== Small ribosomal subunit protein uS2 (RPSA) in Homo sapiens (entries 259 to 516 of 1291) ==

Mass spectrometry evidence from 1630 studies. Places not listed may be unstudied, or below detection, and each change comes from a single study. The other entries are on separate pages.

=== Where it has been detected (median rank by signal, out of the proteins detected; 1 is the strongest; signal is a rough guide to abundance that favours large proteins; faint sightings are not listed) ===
enteroids | no. 140 of 6300 (1 study)
T24 cells | no. 120 of 4400 (4 studies, 75 to 350)
endometrium | no. 110 of 4000 (1 study)
KM12SM cells | no. 150 of 6700 (1 study)
HFF-1 cells (Homo sapiens with Human betaherpesvirus 5) | no. 130 of 5100 (1 study)
vertebra | no. 140 of 5700 (1 study)
Ewing sarcoma cells | no. 150 of 7300 (1 study)
SKOV3-IP1 cells | no. 140 of 6300 (1 study)
UPMM3 cells | no. 100 of 3200 (1 study)
DLD-1 cells | no. 110 of 3800 (9 studies, middle half 72 to 150)
KBM-7 cells | no. 160 of 7500 (1 study)
leukemic stem/progenitor cells | no. 160 of 7800 (1 study)
peripheral blood mononuclear cells | no. 130 of 5200 (3 studies, 130 to 260)
liver sinusoidal endothelial cells | no. 150 of 6800 (1 study)
HPDE cells | no. 92 of 2500 (1 study)
OCI cells | no. 98 of 2900 (1 study)
SK-N-BE(2) cells (Homo sapiens with Human alphaherpesvirus 3) | no. 140 of 5600 (1 study)
MKL-1 cells (Homo sapiens with Merkel cell polyomavirus) | no. 120 of 3900 (1 study)
cerebral organoids | no. 140 of 5400 (9 studies, middle half 120 to 160)
mature monocyte-derived dendritic cells | no. 110 of 3800 (1 study)
mature monocyte-derived dendritic cells (Homo sapiens with human herpesvirus 2) | no. 120 of 3800 (1 study)
SK-N-SH cells | no. 110 of 3300 (1 study)
92-1 cells | no. 100 of 2900 (1 study)
keratinocytes | no. 120 of 4100 (6 studies, 99 to 320)
CD3+ T cells | no. 100 of 3100 (1 study)
PNT1A cells | no. 140 of 5300 (1 study)
GAMG cells | no. 160 of 7000 (2 studies, 130 to 190)
blastocyst | no. 140 of 5800 (1 study)
TT cells | no. 170 of 8100 (1 study)
AML cells | no. 140 of 5800 (4 studies, 48 to 250)
monocyte-derived mature dendritic cells | no. 120 of 3900 (1 study)
chronic lymphocytic leukemia cells | no. 120 of 3800 (3 studies, 110 to 180)
HSC-6 cells | no. 110 of 3200 (1 study)
astrocytes | no. 120 of 4000 (3 studies, 96 to 680)
A431/CCKBR cells | no. 110 of 3500 (1 study)
Caco-2 cells | no. 130 of 4500 (7 studies, 34 to 420)
conventional CD4+ T cells | no. 100 of 3000 (1 study)
brain organoids (Homo sapiens with Oropouche virus) | no. 140 of 5200 (1 study)
spleen | no. 110 of 3200 (1 study)
HFF-1 cells (Homo sapiens with Monkeypox virus) | no. 110 of 3000 (1 study)
MKN cells | no. 91 of 2200 (1 study)
naive B cells | no. 110 of 3300 (2 studies, 96 to 130)
monocyte-derived mature dendritic cells (Homo sapiens with Human alphaherpesvirus 1) | no. 120 of 3900 (1 study)
MDA-MB-468 cells | no. 140 of 5600 (5 studies, 72 to 380)
skin fibroblasts | no. 120 of 3900 (10 studies, middle half 96 to 190)
H1688 cells | no. 91 of 2200 (1 study)
OCI-AML5 cells | no. 150 of 5900 (1 study)
C3A cells | no. 120 of 3400 (1 study)
kidney organoids | no. 120 of 3500 (1 study)
monocyte-derived mature dendritic cells (Homo sapiens with Human alphaherpesvirus 2) | no. 120 of 3900 (1 study)
peripheral blood leukocytes | no. 130 of 4100 (1 study)
SK-N-SH cells (Homo sapiens with Japanese encephalitis virus) | no. 110 of 3200 (1 study)
stratum corneum | no. 120 of 3500 (1 study)
MDA-MB-231-LM2 cells | no. 150 of 5600 (1 study)
JeKo-1 cells | no. 150 of 5500 (1 study)
KM12C cells | no. 160 of 6800 (1 study)
hESC-derived organoids | no. 170 of 7200 (1 study)
H460 cells | no. 110 of 3000 (1 study)
UPMM2 cells | no. 110 of 3000 (1 study)
HPAF-II cells | no. 120 of 3800 (2 studies, 100 to 150)
gastric tumor tissue | no. 79 of 1500 (1 study)
pancreatic duct-like organoids | no. 150 of 5200 (2 studies, 130 to 160)
BEAS-2B cells | no. 100 of 2500 (3 studies, 45 to 220)
UM-UC-3 cells | no. 130 of 4100 (2 studies, 110 to 160)
liver metastasis | no. 170 of 7000 (1 study)
bronchial epithelial cells (Homo sapiens with Severe acute respiratory syndrome-related coronavirus) | no. 150 of 5400 (1 study)
HGEK-16 gingival keratinocytes (Homo sapiens with Aggregatibacter aphrophilus with Aggregatibacter actinomycetemcomitans) | no. 120 of 3300 (1 study)
KGN cells | no. 130 of 4100 (3 studies, 100 to 200)
786-O cells | no. 90 of 1900 (2 studies, 79 to 100)
HGEK-16 gingival keratinocytes | no. 120 of 3100 (1 study)
iPSC-derived endothelial cells | no. 170 of 6700 (1 study)
iPSC-derived cardiac cells | no. 170 of 6800 (1 study)
A549 cells (Homo sapiens with Influenza A virus) | no. 180 of 7100 (4 studies, 78 to 450)
KG-1a cells | no. 160 of 6000 (1 study)
intestinal organoid monolayers (Homo sapiens with microbial community) | no. 170 of 6300 (1 study)
iPS cells | no. 120 of 3400 (5 studies, 36 to 200)
iPSC-derived podocytes | no. 120 of 3400 (1 study)
skin tumor | no. 120 of 3500 (2 studies, 120 to 130)
SD-1 cells | no. 160 of 5700 (1 study)
regulatory T cells | no. 120 of 3100 (1 study)
maternal-fetal contact region | no. 74 of 1200 (1 study)
VCaP cells | no. 170 of 6300 (2 studies, 160 to 170)
SK-BR-3 cells | no. 160 of 5600 (3 studies, 50 to 430)
PL45 cells | no. 110 of 2500 (1 study)
foreskin fibroblasts | no. 120 of 3000 (3 studies, 90 to 1200)
MDA-MB-231 cells | no. 150 of 4600 (36 studies, middle half 110 to 260)
ovarian tumor | no. 190 of 7300 (3 studies, 130 to 230)
gastric tumor tissue immune cells | no. 88 of 1600 (1 study)
BT12 cells | no. 110 of 2400 (1 study)
neural progenitor cells | no. 140 of 4000 (6 studies, 69 to 280)
bronchial epithelial cells | no. 130 of 3700 (3 studies, 130 to 160)
T cells | no. 130 of 3700 (7 studies, 41 to 1200)
CD8+ T cells | no. 110 of 2400 (4 studies, 47 to 150)
451Lu cells | no. 140 of 4000 (1 study)
KG-1 cells | no. 170 of 6000 (1 study)
AC16 cells (Homo sapiens with Severe acute respiratory syndrome coronavirus 2) | no. 150 of 4400 (1 study)
bronchial epithelial cells (Homo sapiens with Severe acute respiratory syndrome coronavirus 2) | no. 160 of 5400 (1 study)
H1944 cells | no. 120 of 2700 (1 study)
UT-7 cells | no. 170 of 5900 (1 study)
NCI-H1568 cells | no. 190 of 7200 (1 study)
EOL-1 cells | no. 170 of 5900 (1 study)
NUGC cells | no. 110 of 2200 (1 study)
exocrine pancreas parenchyma | no. 110 of 2500 (1 study)
BeWo b30 cells | no. 140 of 4000 (1 study)
thymus | no. 120 of 3100 (1 study)
RERF-LC-KJ cells | no. 130 of 3300 (1 study)
hepatic stellate cells | no. 180 of 6400 (1 study)
PLB-985 cells | no. 170 of 5900 (1 study)
striatum | no. 66 of 840 (1 study)
AsPC-1 cells | no. 130 of 3200 (2 studies, 88 to 170)
THP-1 macrophages | no. 160 of 4800 (11 studies, middle half 120 to 220)
pancreatic tumor epithelium | no. 130 of 3200 (1 study)
SeAx cells | no. 140 of 3500 (1 study)
prostate cancer organoids | no. 190 of 7100 (1 study)
HPNE cells | no. 120 of 2600 (2 studies)
Caki-2 cells | no. 110 of 2100 (2 studies, 98 to 110)
SK-N-SH cells (Homo sapiens with Severe acute respiratory syndrome coronavirus 2) | no. 160 of 4600 (1 study)
MO3.13 cells | no. 100 of 1800 (4 studies, 46 to 280)
WaGa cells (Homo sapiens with Merkel cell polyomavirus) | no. 150 of 4200 (1 study)
mature monocyte-derived dendritic cells (Homo sapiens with human herpesvirus 1) | no. 140 of 3800 (1 study)
HL-60 cells | no. 170 of 5400 (5 studies, 26 to 260)
SIG-M5 cells | no. 180 of 5800 (1 study)
ML-2 cells | no. 180 of 5800 (1 study)
PeTa cells | no. 140 of 3700 (1 study)
NB4 cells | no. 170 of 4900 (2 studies, 160 to 170)
cancer-associated fibroblasts | no. 200 of 6700 (2 studies, 120 to 270)
medial ganglionic eminence | no. 66 of 760 (1 study)
mature scar | no. 90 of 1400 (1 study)
SKM-1 cells | no. 190 of 6000 (1 study)
fibroblasts (Homo sapiens with human cytomegalovirus) | no. 200 of 6600 (1 study)
myoblasts | no. 120 of 2700 (2 studies, 110 to 140)
BT-474 cells | no. 190 of 5800 (4 studies, 84 to 330)
kidney tubules | no. 170 of 5000 (1 study)
articular chondrocytes | no. 150 of 4000 (2 studies, 100 to 200)
microglia | no. 210 of 7200 (1 study)
HGEK-16 gingival keratinocytes (Homo sapiens with Aggregatibacter actinomycetemcomitans) | no. 140 of 3300 (1 study)
SUIT-2 cells | no. 120 of 2300 (2 studies, 110 to 120)
Mono-Mac-6 cells | no. 190 of 6000 (1 study)
Flp-In T-REx 293 cells | no. 220 of 8300 (1 study)
RKO cells | no. 180 of 5200 (9 studies, middle half 81 to 370)
colorectal tumor | no. 160 of 4000 (5 studies, 140 to 510)
iPSC-derived neurons | no. 200 of 6800 (6 studies, 67 to 1200)
embryo | no. 86 of 1200 (1 study)
MM6 cells | no. 190 of 5900 (1 study)
U2OS cells | no. 180 of 5000 (19 studies, middle half 120 to 240)
OV81.2 cells | no. 210 of 7200 (1 study)
EBC-1 cells | no. 180 of 5000 (2 studies, 140 to 210)
HK-2 cells (Homo sapiens with Severe acute respiratory syndrome coronavirus 2) | no. 160 of 4300 (1 study)
neural stem cell spheroids | no. 130 of 2600 (1 study)
ReN-derived astrocytes | no. 120 of 2300 (1 study)
lung tumor | no. 170 of 4700 (5 studies, 120 to 320)
iPSC-derived cardiomyocytes | no. 170 of 4600 (8 studies, middle half 66 to 240)
HGEK-16 gingival keratinocytes (Homo sapiens with Aggregatibacter aphrophilus) | no. 150 of 3300 (1 study)
monocytes (Homo sapiens with Zika virus) | no. 140 of 2800 (1 study)
RS4;11 cells | no. 200 of 5800 (1 study)
dermis | no. 130 of 2500 (2 studies, 120 to 140)
Huh1 cells | no. 200 of 5900 (2 studies, 62 to 330)
glioma stem cells | no. 220 of 7000 (3 studies, 180 to 560)
alveolar type 2 epithelial cells | no. 130 of 2600 (1 study)
SK-OV-3 cells | no. 150 of 3400 (6 studies, 21 to 380)
breast tumor | no. 150 of 3200 (9 studies, middle half 88 to 230)
granulosa cells | no. 160 of 4000 (4 studies, 150 to 190)
endometrial stromal cells | no. 93 of 1300 (1 study)
iPSC-derived neural stem cells | no. 100 of 1500 (1 study)
HPAC cells | no. 120 of 2200 (2 studies, 110 to 130)
MEG-01 cells | no. 230 of 7300 (2 studies, 33 to 420)
PC-3 and PC-3M cells | no. 140 of 2600 (1 study)
lung alveoli | no. 110 of 1700 (1 study)
MM.1S cells | no. 200 of 5600 (6 studies, 79 to 590)
HFE145 cells | no. 130 of 2400 (1 study)
ABC-1 cells | no. 160 of 3300 (1 study)
iPSC-derived myoblasts | no. 200 of 5700 (1 study)
frontal lobe | no. 150 of 3000 (1 study)
honeycomb cyst airway | no. 160 of 3500 (1 study)
THP-1 macrophages (Homo sapiens with Vaccinia virus) | no. 230 of 7200 (1 study)
monocytes | no. 150 of 2900 (4 studies, 130 to 200)
myoblasts (Homo sapiens with Zika virus) | no. 160 of 3300 (1 study)
esophageal epithelium | no. 140 of 2500 (1 study)
TEX cells | no. 230 of 6800 (1 study)
colorectal cancer organoids | no. 190 of 4600 (4 studies, 67 to 590)
skin dermal-epidermal junction | no. 84 of 920 (1 study)
PL-21 cells | no. 210 of 5700 (1 study)
epidermis | no. 130 of 2100 (4 studies, 48 to 240)
ACH-3P cells | no. 140 of 2600 (1 study)
iPSC-derived neural stem cells (Homo sapiens with Dengue virus) | no. 110 of 1500 (1 study)
patient-derived glioblastoma cells | no. 180 of 4100 (1 study)
Kasumi-1 cells | no. 190 of 4500 (3 studies, 83 to 500)
cerebellar white matter | no. 84 of 890 (1 study)
ME-1 cells | no. 210 of 5800 (1 study)
HFFF-TERT fibroblasts (Homo sapiens with human cytomegalovirus) | no. 220 of 5800 (1 study)
HaCaT cells | no. 140 of 2300 (10 studies, middle half 97 to 180)
double-positive cells | no. 220 of 5800 (1 study)
low-density neutrophils | no. 160 of 3200 (1 study)
SCC13 cells | no. 190 of 4400 (1 study)
thyroid gland | no. 180 of 4100 (2 studies, 150 to 220)
pancreatic cancer cell lines | no. 170 of 3500 (1 study)
MRC-5 cells | no. 140 of 2400 (2 studies, 130 to 150)
Expi293F cells | no. 170 of 3400 (1 study)
lateral ganglionic eminence | no. 80 of 770 (1 study)
UPMD2 cells | no. 160 of 3200 (1 study)
cortical neurons | no. 130 of 2200 (1 study)
CD4+ T cells | no. 210 of 5200 (4 studies, 70 to 320)
myotubes | no. 150 of 2500 (3 studies, 120 to 150)
esophagus | no. 150 of 2800 (6 studies, 62 to 300)
Hs 766T cells | no. 140 of 2400 (2 studies, 140 to 150)
CD8+ T cell clones | no. 160 of 2800 (1 study)
paraganglioma | no. 170 of 3500 (1 study)
colon | no. 190 of 4300 (9 studies, middle half 170 to 320)
circulating osteoprogenitor cells | no. 160 of 2900 (1 study)
skull | no. 190 of 4200 (2 studies, 160 to 220)
dentate gyrus | no. 210 of 4900 (1 study)
HEL92.1.7 cells | no. 230 of 5800 (1 study)
WM989-A6-G3 cells | no. 50 of 280 (1 study)
dermal fibroblasts | no. 210 of 5000 (9 studies, middle half 130 to 300)
HCC38 cells | no. 92 of 960 (1 study)
PANC-1 cells | no. 140 of 2200 (9 studies, middle half 120 to 170)
epidermal keratinocytes | no. 160 of 2900 (3 studies, 110 to 890)
alveoli | no. 110 of 1400 (1 study)
SGBS preadipocytes | no. 150 of 2600 (1 study)
iPSC-derived midbrain dopaminergic neurons | no. 250 of 6800 (2 studies, 240 to 250)
epithelium overlying fibroblastic foci | no. 150 of 2500 (1 study)
CFPAC-1 cells | no. 140 of 2200 (2 studies)
differentiated SH-SY5Y cells | no. 110 of 1300 (1 study)
LNCaP AI cells | no. 250 of 6700 (1 study)
breast cell lines | no. 150 of 2300 (1 study)
iPSC-derived microglia | no. 210 of 4800 (4 studies, 180 to 460)
coronary artery smooth muscle cells | no. 180 of 3600 (2 studies, 180 to 190)
DAOY cells | no. 230 of 5900 (2 studies, 70 to 400)
U-937 cells | no. 210 of 4900 (7 studies, 120 to 540)
urinary bladder | no. 210 of 4600 (1 study)
telencephalic organoids | no. 230 of 5900 (1 study)
macrophages | no. 180 of 3600 (2 studies, 100 to 270)
bone marrow mesenchymal stromal cells | no. 210 of 4800 (2 studies, 170 to 260)
brown adipocytes | no. 170 of 3100 (1 study)
1411H cells | no. 140 of 2100 (1 study)
HCCLM3 cells | no. 240 of 5800 (1 study)
Caco-2 cells (Homo sapiens with Severe acute respiratory syndrome coronavirus 2) | no. 220 of 5100 (4 studies, 89 to 440)
stem cell-derived cerebral organoids | no. 230 of 5600 (1 study)
induced neurons | no. 240 of 5900 (5 studies, 89 to 1500)
Capan-2 cells | no. 150 of 2400 (3 studies, 110 to 240)
gingiva | no. 120 of 1400 (1 study)
cultured adipocytes | no. 240 of 6000 (1 study)
small airway | no. 160 of 2600 (1 study)
Purkinje cells | no. 180 of 3400 (1 study)
hepatocyte-like cells | no. 180 of 3300 (1 study)
mesangial cells | no. 260 of 6800 (1 study)
cardiac organoids | no. 180 of 3400 (1 study)
HSMM-C3 cells | no. 210 of 4100 (1 study)
placenta barrier model | no. 270 of 7000 (1 study)
C-33 A cells | no. 120 of 1400 (1 study)
subplate | no. 93 of 830 (1 study)
retinal pigment epithelium | no. 270 of 7100 (1 study)
pancreatic ductal adenocarcinoma cells | no. 120 of 1400 (1 study)
aortic smooth muscle cells | no. 240 of 5300 (1 study)
HFE cells | no. 130 of 1700 (1 study)
pelvis | no. 240 of 5400 (1 study)
colon mucosa | no. 200 of 3700 (4 studies, 180 to 220)
neurons | no. 250 of 5800 (1 study)